**Dkk3 (Dickkopf WNT signaling pathway inhibitor 3), Cricetulus griseus**

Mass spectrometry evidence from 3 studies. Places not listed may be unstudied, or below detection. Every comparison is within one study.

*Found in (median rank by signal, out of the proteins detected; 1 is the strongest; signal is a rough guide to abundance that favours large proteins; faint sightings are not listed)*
* CHO-K1 cells: no. 3500 of 5500 (1 study)
* CHO-K1GS cells: no. 3300 of 4700 (1 study)

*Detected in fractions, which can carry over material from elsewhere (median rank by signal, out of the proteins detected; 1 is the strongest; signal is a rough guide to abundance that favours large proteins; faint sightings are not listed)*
* CHO cells, culture medium: no. 210 of 1400 (1 study)